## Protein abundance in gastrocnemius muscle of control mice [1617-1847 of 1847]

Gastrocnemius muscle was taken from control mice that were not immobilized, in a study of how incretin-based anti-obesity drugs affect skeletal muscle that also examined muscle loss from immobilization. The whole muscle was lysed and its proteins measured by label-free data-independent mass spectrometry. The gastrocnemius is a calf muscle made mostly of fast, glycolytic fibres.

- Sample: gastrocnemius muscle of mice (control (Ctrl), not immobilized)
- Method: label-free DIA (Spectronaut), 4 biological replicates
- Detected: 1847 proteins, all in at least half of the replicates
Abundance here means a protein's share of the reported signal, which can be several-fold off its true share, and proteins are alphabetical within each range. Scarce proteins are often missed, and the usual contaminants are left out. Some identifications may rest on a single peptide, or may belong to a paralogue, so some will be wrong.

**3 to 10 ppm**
- Ablim2 Actin-binding LIM protein 2
- Acot9 Acyl-coenzyme A thioesterase 9, mitochondrial
- Acvr1b Activin receptor type-1B
- Afg1l AFG1-like ATPase
- Ahcyl2 Putative adenosylhomocysteinase 3
- Alpk3 Alpha-protein kinase 3
- Amacr Alpha-methylacyl-CoA racemase
- Anpep Aminopeptidase N
- Apip Methylthioribulose-1-phosphate dehydratase
- Arf4 ADP-ribosylation factor 4
- Arpc1b Actin-related protein 2/3 complex subunit 1B
- As3mt Arsenite methyltransferase
- Atl3 Atlastin-3
- Atp1a3 Sodium/potassium-transporting ATPase subunit alpha-3
- Atp5if1 ATPase inhibitor, mitochondrial
- Atp6v1a V-type proton ATPase catalytic subunit A
- Atp6v1e1 V-type proton ATPase subunit E 1
- Ccdc9 Coiled-coil domain-containing protein 9
- Cfb Complement factor B
- Col14a1 Collagen alpha-1(XIV) chain
- Copb1 Coatomer subunit beta
- Coro1c Coronin-1C
- Cpd Carboxypeptidase D
- Cpped1 Serine/threonine-protein phosphatase CPPED1
- Csrp3 Cysteine and glycine-rich protein 3
- Cyb5b Cytochrome b5 type B
- Ddx6 Probable ATP-dependent RNA helicase DDX6
- Dsp Desmoplakin
- Eif3i Eukaryotic translation initiation factor 3 subunit I
- Elavl1 ELAV-like protein 1
- Erh Enhancer of rudimentary homolog
- Esyt1 Extended synaptotagmin-1
- Esyt2 Extended synaptotagmin-2
- F2 Prothrombin
- Fetub Fetuin-B
- Flii Protein flightless-1 homolog
- Gm2a Ganglioside GM2 activator
- Gnaq Guanine nucleotide-binding protein G(q) subunit alpha
- H2-D1 H-2 class I histocompatibility antigen, D-B alpha chain
- Hnrnpl Heterogeneous nuclear ribonucleoprotein L
- Hnrnpul2 Heterogeneous nuclear ribonucleoprotein U-like protein 2
- Hspa12b Heat shock 70 kDa protein 12B
- Ino80d INO80 complex subunit D
- Ipo5 Importin-5
- Itga1 Integrin alpha-1
- Itga6 Integrin alpha-6
- Itih2 Inter-alpha-trypsin inhibitor heavy chain H2
- Itih4 Inter alpha-trypsin inhibitor, heavy chain 4
- Jagn1 Protein jagunal homolog 1
- Lamtor4 Ragulator complex protein LAMTOR4
- Lancl2 LanC-like protein 2
- Lpp Lipoma-preferred partner homolog
- Mblac1 Metallo-beta-lactamase domain-containing protein 1
- Mcee Methylmalonyl-CoA epimerase, mitochondrial
- Mcpt3 Mast cell protease 3
- Mlf2 Myeloid leukemia factor 2
- Mrpl9 Large ribosomal subunit protein bL9m
- Mrps34 Small ribosomal subunit protein mS34
- Mtm1 Myotubularin
- Nap1l1 Nucleosome assembly protein 1-like 1
- Nherf2 Na(+)/H(+) exchange regulatory cofactor NHE-RF2
- Nudt7 Peroxisomal coenzyme A diphosphatase NUDT7
- Por NADPH--cytochrome P450 reductase
- Ppp2r5a Serine/threonine-protein phosphatase 2A 56 kDa regulatory subunit alpha isoform
- Ppp6c Serine/threonine-protein phosphatase 6 catalytic subunit
- Rnf114 E3 ubiquitin-protein ligase RNF114
- S100a6 Protein S100-A6
- Scn1b Sodium channel regulatory subunit beta-1
- Sec11a Signal peptidase complex catalytic subunit SEC11A
- Sema3d Semaphorin-3D
- Serpina3n Serine protease inhibitor A3N
- Serpinf2 Alpha-2-antiplasmin
- Smarca4 SWI/SNF-related matrix-associated actin-dependent regulator of chromatin subfamily A member 4
- Steap4 Metalloreductase STEAP4
- Stoml2 Stomatin-like protein 2, mitochondrial
- Sycp1 Synaptonemal complex protein 1
- Syne3 Nesprin-3
- Trim54 Tripartite motif-containing protein 54
- Trip10 Cdc42-interacting protein 4
- Txndc5 Thioredoxin domain-containing protein 5
- Ube2o (E3-independent) E2 ubiquitin-conjugating enzyme UBE2O
- Vnn1 Pantetheinase
- Vps25 Vacuolar protein-sorting-associated protein 25
- Vtn Vitronectin
- Vwf von Willebrand factor

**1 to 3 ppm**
- Ablim1 Actin-binding LIM protein 1
- Add1 Alpha-adducin
- Akap1 A-kinase anchor protein 1, mitochondrial
- Alyref THO complex subunit 4
- Arhgdib Rho GDP-dissociation inhibitor 2
- Babam1 BRISC and BRCA1-A complex member 1
- Ca4 Carbonic anhydrase 4
- Ccdc43 Coiled-coil domain-containing protein 43
- Cd44 CD44 antigen
- Cep72 Centrosomal protein of 72 kDa
- Cfi Complement factor I
- Cmc2 COX assembly mitochondrial protein 2 homolog
- Cnn1 Calponin-1
- Coa7 Cytochrome c oxidase assembly factor 7
- Ctsz Cathepsin Z
- Dbnl Drebrin-like protein
- Ddx5 Probable ATP-dependent RNA helicase DDX5
- Dhrs7b Dehydrogenase/reductase SDR family member 7B
- Diaph1 Protein diaphanous homolog 1
- Dpp9 Dipeptidyl peptidase 9
- Dtd1 D-aminoacyl-tRNA deacylase 1
- Ear1 Eosinophil cationic protein 1
- Ecsit Evolutionarily conserved signaling intermediate in Toll pathway, mitochondrial
- Eif3b Eukaryotic translation initiation factor 3 subunit B
- Eif3f Eukaryotic translation initiation factor 3 subunit F
- Eif4a3 Eukaryotic initiation factor 4A-III
- Ganab Neutral alpha-glucosidase AB
- Glrx5 Glutaredoxin-related protein 5, mitochondrial
- Gphn Gephyrin
- Hnrnpa1 Heterogeneous nuclear ribonucleoprotein A1
- Hnrnpd Heterogeneous nuclear ribonucleoprotein D0
- Hypk Huntingtin-interacting protein K
- Inhca Inhibitor of carbonic anhydrase
- Inmt Indolethylamine N-methyltransferase
- Itga7 Integrin alpha-7
- Lin7c/Lin7a Protein lin-7 homolog C
- Lipe Hormone-sensitive lipase
- Lmod1 Leiomodin-1
- Ltbp4 Latent-transforming growth factor beta-binding protein 4
- Lyz2 Lysozyme C-2
- Mapk10/Mapk9 Mitogen-activated protein kinase 10
- Marcks Myristoylated alanine-rich C-kinase substrate
- Mix23 Protein MIX23
- Mob1b/Mob1a MOB kinase activator 1B
- Mpp1 55 kDa erythrocyte membrane protein
- Mrpl17 Large ribosomal subunit protein bL17m
- Mrps7 Small ribosomal subunit protein uS7m
- Mydgf Myeloid-derived growth factor
- Nae1 NEDD8-activating enzyme E1 regulatory subunit
- Nceh1 Neutral cholesterol ester hydrolase 1
- Nudcd2 NudC domain-containing protein 2
- Opa3 Optic atrophy 3 protein homolog
- Orm1 Alpha-1-acid glycoprotein 1
- Ostf1 Osteoclast-stimulating factor 1
- Pecam1 Platelet endothelial cell adhesion molecule
- Pf4 Platelet factor 4
- Pgm5 Phosphoglucomutase-like protein 5
- Phykpl 5-phosphohydroxy-L-lysine phospho-lyase
- Plcd4 1-phosphatidylinositol 4,5-bisphosphate phosphodiesterase delta-4
- Plin3 Perilipin-3
- Pls3 Plastin-3
- Ppid Peptidyl-prolyl cis-trans isomerase D
- Prmt1 Protein arginine N-methyltransferase 1
- Psme2 Proteasome activator complex subunit 2
- QNG1 Queuosine 5'-phosphate N-glycosylase/hydrolase
- Rab11fip5 Rab11 family-interacting protein 5
- Rab35 Ras-related protein Rab-35
- Ranbp1 Ran-specific GTPase-activating protein
- Rap1gds1 Rap1 GTPase-GDP dissociation stimulator 1
- Rbbp4/Rbbp7 Histone-binding protein RBBP4
- Reep1 Receptor expression-enhancing protein 1
- Rexo2 Oligoribonuclease, mitochondrial
- Rnf40 E3 ubiquitin-protein ligase BRE1B
- Rras2 Ras-related protein R-Ras2
- RTRAF RNA transcription, translation and transport factor protein
- Scn4b Sodium channel regulatory subunit beta-4
- Sdf2 Stromal cell-derived factor 2
- Septin11 Septin-11
- Serpinf1 Pigment epithelium-derived factor
- Sh3glb2 Endophilin-B2
- Slc12a2 Solute carrier family 12 member 2
- Snrpd3 Small nuclear ribonucleoprotein Sm D3
- Snx6 Sorting nexin-6
- Srsf2 Serine/arginine-rich splicing factor 2
- Susd2 Sushi domain-containing protein 2
- Tbcb Tubulin-folding cofactor B
- Tmed5 Transmembrane emp24 domain-containing protein 5
- Tmem160 Transmembrane protein 160
- Tpsb2 Tryptase beta-2
- Ubac1 Ubiquitin-associated domain-containing protein 1
- Usp4 Ubiquitin carboxyl-terminal hydrolase 4
- Usp9x Ubiquitin carboxyl-terminal hydrolase 9X
- Vkorc1l1 Vitamin K epoxide reductase complex subunit 1-like protein 1

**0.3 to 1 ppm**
- Ace Angiotensin-converting enzyme
- Akap12 A-kinase anchor protein 12
- Apob Apolipoprotein B-100
- Arl3 ADP-ribosylation factor-like protein 3
- Atp6v1g1 V-type proton ATPase subunit G 1
- Bcap29 B-cell receptor-associated protein 29
- Ca5b Carbonic anhydrase 5B, mitochondrial
- Cav2 Caveolin-2
- Cd151 CD151 antigen
- Cemip2 Cell surface hyaluronidase
- Crip2 Cysteine-rich protein 2
- Gclc Glutamate--cysteine ligase catalytic subunit
- Gpihbp1 Glycosylphosphatidylinositol-anchored high density lipoprotein-binding protein 1
- H2-K1 H-2 class I histocompatibility antigen, K-B alpha chain
- Hsh2d Hematopoietic SH2 domain-containing protein
- Hspa12a Heat shock 70 kDa protein 12A
- Kank3 KN motif and ankyrin repeat domain-containing protein 3
- Kera Keratocan
- Lims1 LIM and senescent cell antigen-like-containing domain protein 1
- Mfap2 Microfibrillar-associated protein 2
- Niban1 Protein Niban 1
- Npr3 Atrial natriuretic peptide receptor 3
- Pank4 4'-phosphopantetheine phosphatase
- Pex5 Peroxisomal targeting signal 1 receptor
- Prdx4 Peroxiredoxin-4
- Rin3 Ras and Rab interactor 3
- Rrbp1 Ribosome-binding protein 1
- Serpina6 Corticosteroid-binding globulin
- Stom Stomatin
- Stx4 Syntaxin-4
- Tgfb1i1 Transforming growth factor beta-1-induced transcript 1 protein
- Ubr4 E3 ubiquitin-protein ligase UBR4
- Ufd1 Ubiquitin recognition factor in ER-associated degradation protein 1
- Vps26b Vacuolar protein sorting-associated protein 26B
- Zmat2 Zinc finger matrin-type protein 2

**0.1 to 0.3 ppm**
- Cox7a2l Cytochrome c oxidase subunit 7A2-like, mitochondrial
- Ctnnd1 Catenin delta-1
- Dcps m7GpppX diphosphatase
- Hook3 Protein Hook homolog 3
- Inppl1 Phosphatidylinositol 3,4,5-trisphosphate 5-phosphatase 2
- Jup Junction plakoglobin
- Mapre2 Microtubule-associated protein RP/EB family member 2
- Pgrmc1 Membrane-associated progesterone receptor component 1
- Rbp4 Retinol-binding protein 4
- Slc39a7 Zinc transporter SLC39A7

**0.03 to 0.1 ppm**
- Arhgap1 Rho GTPase-activating protein 1
- Fmo2 Dimethylaniline monooxygenase [N-oxide-forming] 2
- Sec62 Translocation protein SEC62
- Sh3kbp1 SH3 domain-containing kinase-binding protein 1

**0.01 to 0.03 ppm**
- Lgals3 Galectin-3

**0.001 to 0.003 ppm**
- Dgat1 Diacylglycerol O-acyltransferase 1
- Fermt3 Fermitin family homolog 3
- Smox Spermine oxidase